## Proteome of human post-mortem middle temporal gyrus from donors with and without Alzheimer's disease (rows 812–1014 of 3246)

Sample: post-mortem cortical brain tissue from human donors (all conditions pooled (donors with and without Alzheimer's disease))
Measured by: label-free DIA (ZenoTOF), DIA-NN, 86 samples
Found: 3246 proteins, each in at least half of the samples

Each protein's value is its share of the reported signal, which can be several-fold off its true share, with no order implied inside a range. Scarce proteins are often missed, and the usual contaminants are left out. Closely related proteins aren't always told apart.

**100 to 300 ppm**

| Gene | Accession | Protein |
| --- | --- | --- |
| A2M | P01023 | Alpha-2-macroglobulin |
| ABI1 | Q8IZP0 | Abl interactor 1 |
| ABLIM1 | O14639 | Actin-binding LIM protein 1 |
| ACAA1 | P09110 | 3-ketoacyl-CoA thiolase, peroxisomal |
| ACAD8 | Q9UKU7 | Isobutyryl-CoA dehydrogenase, mitochondrial |
| ACOT1 | Q86TX2 | Acyl-coenzyme A thioesterase 1 |
| ACTN2 | P35609 | Alpha-actinin-2 |
| ACTN4 | O43707 | Alpha-actinin-4 |
| ADAM23 | O75077 | Disintegrin and metalloproteinase domain-containing protein 23 |
| ADRM1 | Q16186 | Proteasomal ubiquitin receptor ADRM1 |
| AGAP2 | Q99490 | Arf-GAP with GTPase, ANK repeat and PH domain-containing protein 2 |
| AGAP3 | Q96P47 | Arf-GAP with GTPase, ANK repeat and PH domain-containing protein 3 |
| AGK | Q53H12 | Acylglycerol kinase, mitochondrial |
| AKR1C3 | P42330 | Aldo-keto reductase family 1 member C3 |
| ANK3 | Q12955 | Ankyrin-3 |
| ANLN | Q9NQW6 | Anillin |
| AP1B1 | Q10567 | AP-1 complex subunit beta-1 |
| AP3D1 | O14617 | AP-3 complex subunit delta-1 |
| APMAP | Q9HDC9 | Adipocyte plasma membrane-associated protein |
| APOO | Q9BUR5 | MICOS complex subunit MIC26 |
| AQP4 | P55087 | Aquaporin-4 |
| ARFIP2 | P53365 | Arfaptin-2 |
| ARHGAP1 | Q07960 | Rho GTPase-activating protein 1 |
| ARHGAP26 | Q9UNA1 | Rho GTPase-activating protein 26 |
| ATL1 | Q8WXF7 | Atlastin-1 |
| ATP1B2 | P14415 | Sodium/potassium-transporting ATPase subunit beta-2 |
| ATP2B2 | Q01814 | Plasma membrane calcium-transporting ATPase 2 |
| ATP5MK | Q96IX5 | ATP synthase F(0) complex subunit k, mitochondrial |
| BAG6 | P46379 | Large proline-rich protein BAG6 |
| BAIAP2 | Q9UQB8 | BAR/IMD domain-containing adapter protein 2 |
| BGN | P21810 | Biglycan |
| CAB39 | Q9Y376 | Calcium-binding protein 39 |
| CACNA2D1 | P54289 | Voltage-dependent calcium channel subunit alpha-2/delta-1 |
| CALB2 | P22676 | Calretinin |
| CAPN1 | P07384 | Calpain-1 catalytic subunit |
| CAPZA1 | P52907 | F-actin-capping protein subunit alpha-1 |
| CASKIN1 | Q8WXD9 | Caskin-1 |
| CEP170B | Q9Y4F5 | Centrosomal protein of 170 kDa protein B |
| CHCHD3 | Q9NX63 | MICOS complex subunit MIC19 |
| CKM | P06732 | Creatine kinase M-type |
| CLASP2 | O75122 | CLIP-associating protein 2 |
| CLIP2 | Q9UDT6 | CAP-Gly domain-containing linker protein 2 |
| COPS6 | Q7L5N1 | COP9 signalosome complex subunit 6 |
| CORO1B | Q9BR76 | Coronin-1B |
| CORO1C | Q9ULV4 | Coronin-1C |
| CRAT | P43155 | Carnitine O-acetyltransferase |
| CSNK2A1 | P68400 | Casein kinase II subunit alpha |
| CSNK2B | P67870 | Casein kinase II subunit beta |
| CST3 | P01034 | Cystatin-C |
| CUL2 | Q13617 | Cullin-2 |
| CUTA | O60888 | Protein CutA |
| CYB5R3 | P00387 | NADH-cytochrome b5 reductase 3 |
| DARS1 | P14868 | Aspartate--tRNA ligase, cytoplasmic |
| DBNL | Q9UJU6 | Drebrin-like protein |
| DCLK2 | Q8N568 | Serine/threonine-protein kinase DCLK2 |
| DCXR | Q7Z4W1 | L-xylulose reductase |
| DDT | P30046 | D-dopachrome decarboxylase |
| DDX39B | Q13838 | Spliceosome RNA helicase DDX39B |
| DDX3X | O00571 | ATP-dependent RNA helicase DDX3X |
| DDX6 | P26196 | Probable ATP-dependent RNA helicase DDX6 |
| DIRAS1 | O95057 | GTP-binding protein Di-Ras1 |
| DMXL2 | Q8TDJ6 | DmX-like protein 2 |
| DNAJA1 | P31689 | DnaJ homolog subfamily A member 1 |
| DPYSL4 | O14531 | Dihydropyrimidinase-related protein 4 |
| DPYSL5 | Q9BPU6 | Dihydropyrimidinase-related protein 5 |
| DUSP3 | P51452 | Dual specificity protein phosphatase 3 |
| DYNC1I1 | O14576 | Cytoplasmic dynein 1 intermediate chain 1 |
| DYNC1LI1 | Q9Y6G9 | Cytoplasmic dynein 1 light intermediate chain 1 |
| DYNLL2 | Q96FJ2 | Dynein light chain 2, cytoplasmic |
| EEF1D | P29692 | Elongation factor 1-delta |
| EIF4H | Q15056 | Eukaryotic translation initiation factor 4H |
| ELAVL3 | Q14576 | ELAV-like protein 3 |
| EPN1 | Q9Y6I3 | Epsin-1 |
| EZR | P15311 | Ezrin |
| FAM120A | Q9NZB2 | Constitutive coactivator of PPAR-gamma-like protein 1 |
| FAM162A | Q96A26 | Protein FAM162A |
| FKBP1A | P62942 | Peptidyl-prolyl cis-trans isomerase FKBP1A |
| FKBP2 | P26885 | Peptidyl-prolyl cis-trans isomerase FKBP2 |
| FTL | P02792 | Ferritin light chain |
| G3BP2 | Q9UN86 | Ras GTPase-activating protein-binding protein 2 |
| GANAB | Q14697 | Neutral alpha-glucosidase AB |
| GARS1 | P41250 | Glycine--tRNA ligase |
| GAS7 | O60861 | Growth arrest-specific protein 7 |
| GIT1 | Q9Y2X7 | ARF GTPase-activating protein GIT1 |
| GNL1 | P36915 | Guanine nucleotide-binding protein-like 1 |
| GPM6A | P51674 | Neuronal membrane glycoprotein M6-a |
| GRHPR | Q9UBQ7 | Glyoxylate reductase/hydroxypyruvate reductase |
| GSR | P00390 | Glutathione reductase, mitochondrial |
| GSTM5 | P46439 | Glutathione S-transferase Mu 5 |
| GSTO1 | P78417 | Glutathione S-transferase omega-1 |
| GUK1 | Q16774 | Guanylate kinase |
| HEPACAM | Q14CZ8 | Hepatic and glial cell adhesion molecule |
| HGS | O14964 | Hepatocyte growth factor-regulated tyrosine kinase substrate |
| HMGB1 | P09429 | High mobility group protein B1 |
| HNRNPA0 | Q13151 | Heterogeneous nuclear ribonucleoprotein A0 |
| HNRNPDL | O14979 | Heterogeneous nuclear ribonucleoprotein D-like |
| HPRT1 | P00492 | Hypoxanthine-guanine phosphoribosyltransferase |
| HPX | P02790 | Hemopexin |
| HSDL2 | Q6YN16 | Hydroxysteroid dehydrogenase-like protein 2 |
| HSPA4 | P34932 | Heat shock 70 kDa protein 4 |
| HSPA4L | O95757 | Heat shock 70 kDa protein 4L |
| HYOU1 | Q9Y4L1 | Hypoxia up-regulated protein 1 |
| IQSEC1 | Q6DN90 | IQ motif and SEC7 domain-containing protein 1 |
| KCNAB2 | Q13303 | Voltage-gated potassium channel subunit beta-2 |
| KIF21A | Q7Z4S6 | Kinesin-like protein KIF21A |
| KIF2A | O00139 | Kinesin-like protein KIF2A |
| LAMTOR4 | Q0VGL1 | Ragulator complex protein LAMTOR4 |
| LRRC47 | Q8N1G4 | Leucine-rich repeat-containing protein 47 |
| MAP4 | P27816 | Microtubule-associated protein 4 |
| MAPK10 | P53779 | Mitogen-activated protein kinase 10 |
| MARCKS | P29966 | Myristoylated alanine-rich C-kinase substrate |
| MARK2 | Q7KZI7 | Serine/threonine-protein kinase MARK2 |
| MECP2 | P51608 | Methyl-CpG-binding protein 2 |
| MPP2 | Q14168 | MAGUK p55 subfamily member 2 |
| NARS1 | O43776 | Asparagine--tRNA ligase, cytoplasmic |
| NCKAP1 | Q9Y2A7 | Nck-associated protein 1 |
| NDRG1 | Q92597 | Protein NDRG1 |
| NDUFB11 | Q9NX14 | NADH dehydrogenase [ubiquinone] 1 beta subcomplex subunit 11, mitochondrial |
| NECTIN1 | Q15223 | Nectin-1 |
| NFS1 | Q9Y697 | Cysteine desulfurase |
| NIPSNAP3A | Q9UFN0 | Protein NipSnap homolog 3A |
| NTM | Q9P121 | Neurotrimin |
| OMG | P23515 | Oligodendrocyte-myelin glycoprotein |
| OPALIN | Q96PE5 | Opalin |
| PA2G4 | Q9UQ80 | Proliferation-associated protein 2G4 |
| PABPC1 | P11940 | Polyadenylate-binding protein 1 |
| PCCA | P05165 | Propionyl-CoA carboxylase alpha chain, mitochondrial |
| PCCB | P05166 | Propionyl-CoA carboxylase beta chain, mitochondrial |
| PDCD6 | O75340 | Programmed cell death protein 6 |
| PDIA6 | Q15084 | Protein disulfide-isomerase A6 |
| PGLS | O95336 | 6-phosphogluconolactonase |
| PIP5K1C | O60331 | Phosphatidylinositol 4-phosphate 5-kinase type-1 gamma |
| PLCB1 | Q9NQ66 | 1-phosphatidylinositol 4,5-bisphosphate phosphodiesterase beta-1 |
| PLIN3 | O60664 | Perilipin-3 |
| PLXNA4 | Q9HCM2 | Plexin-A4 |
| PPFIA3 | O75145 | Liprin-alpha-3 |
| PPP3R1 | P63098 | Calcineurin subunit B type 1 |
| PRKACB | P22694 | cAMP-dependent protein kinase catalytic subunit beta |
| PRXL2A | Q9BRX8 | Peroxiredoxin-like 2A |
| PSMA1 | P25786 | Proteasome subunit alpha type-1 |
| PSMA2 | P25787 | Proteasome subunit alpha type-2 |
| PSMA7 | O14818 | Proteasome subunit alpha type-7 |
| PSMC5 | P62195 | 26S proteasome regulatory subunit 8 |
| PSMD11 | O00231 | 26S proteasome non-ATPase regulatory subunit 11 |
| PSMD3 | O43242 | 26S proteasome non-ATPase regulatory subunit 3 |
| PSMD4 | P55036 | 26S proteasome non-ATPase regulatory subunit 4 |
| PSPC1 | Q8WXF1 | Paraspeckle component 1 |
| PTPN11 | Q06124 | Tyrosine-protein phosphatase non-receptor type 11 |
| RAB14 | P61106 | Ras-related protein Rab-14 |
| RAB6B | Q9NRW1 | Ras-related protein Rab-6B |
| RANGAP1 | P46060 | Ran GTPase-activating protein 1 |
| RAP1GDS1 | P52306 | Rap1 GTPase-GDP dissociation stimulator 1 |
| RCN2 | Q14257 | Reticulocalbin-2 |
| RHOB | P62745 | Rho-related GTP-binding protein RhoB |
| RNH1 | P13489 | Ribonuclease inhibitor |
| RPH3A | Q9Y2J0 | Rabphilin-3A |
| RPL10 | P27635 | Large ribosomal subunit protein uL16 |
| RPL13A | P40429 | Large ribosomal subunit protein uL13 |
| RPL21 | P46778 | Large ribosomal subunit protein eL21 |
| RPL23 | P62829 | Large ribosomal subunit protein uL14 |
| RPL3 | P39023 | Large ribosomal subunit protein uL3 |
| RPL30 | P62888 | Large ribosomal subunit protein eL30 |
| RPL38 | P63173 | Large ribosomal subunit protein eL38 |
| RPL5 | P46777 | Large ribosomal subunit protein uL18 |
| RPS11 | P62280 | Small ribosomal subunit protein uS17 |
| RPS14 | P62263 | Small ribosomal subunit protein uS11 |
| RPS17 | P08708 | Small ribosomal subunit protein eS17 |
| RPS28 | P62857 | Small ribosomal subunit protein eS28 |
| RPS6 | P62753 | Small ribosomal subunit protein eS6 |
| RTCB | Q9Y3I0 | RNA-splicing ligase RtcB homolog |
| S100A6 | P06703 | Protein S100-A6 |
| SAR1A | Q9NR31 | Small COPII coat GTPase SAR1A |
| SCG2 | P13521 | Secretogranin-2 |
| SEC22B | O75396 | Vesicle-trafficking protein SEC22b |
| SEPTIN4 | O43236 | Septin-4 |
| SERPINF1 | P36955 | Pigment epithelium-derived factor |
| SGIP1 | Q9BQI5 | SH3-containing GRB2-like protein 3-interacting protein 1 |
| SH3BGRL2 | Q9UJC5 | SH3 domain-binding glutamic acid-rich-like protein 2 |
| SH3BGRL3 | Q9H299 | SH3 domain-binding glutamic acid-rich-like protein 3 |
| SH3GL1 | Q99961 | Endophilin-A2 |
| SLC12A2 | P55011 | Solute carrier family 12 member 2 |
| SLC25A12 | O75746 | Electrogenic aspartate/glutamate antiporter SLC25A12, mitochondrial |
| SNRPD3 | P62318 | Small nuclear ribonucleoprotein Sm D3 |
| SNX6 | Q9UNH7 | Sorting nexin-6 |
| SRSF2 | Q01130 | Serine/arginine-rich splicing factor 2 |
| SRSF6 | Q13247 | Serine/arginine-rich splicing factor 6 |
| STXBP6 | Q8NFX7 | Syntaxin-binding protein 6 |
| SYNCRIP | O60506 | Heterogeneous nuclear ribonucleoprotein Q |
| TAGLN | Q01995 | Transgelin |
| TF | P02787 | Serotransferrin |
| TIMM13 | Q9Y5L4 | Mitochondrial import inner membrane translocase subunit Tim13 |
| TPD52 | P55327 | Tumor protein D52 |
| TPRG1L | Q5T0D9 | Tumor protein p63-regulated gene 1-like protein |
| TRAP1 | Q12931 | Heat shock protein 75 kDa, mitochondrial |
| TWF2 | Q6IBS0 | Twinfilin-2 |
| UPF1 | Q92900 | Regulator of nonsense transcripts 1 |
| VAPB | O95292 | Vesicle-associated membrane protein-associated protein B/C |
| VARS1 | P26640 | Valine--tRNA ligase |
| VPS4A | Q9UN37 | Vacuolar protein sorting-associated protein 4A |
| VTA1 | Q9NP79 | Vacuolar protein sorting-associated protein VTA1 homolog |
| WASF1 | Q92558 | Actin-binding protein WASF1 |
| WDR37 | Q9Y2I8 | WD repeat-containing protein 37 |
| YARS1 | P54577 | Tyrosine--tRNA ligase, cytoplasmic |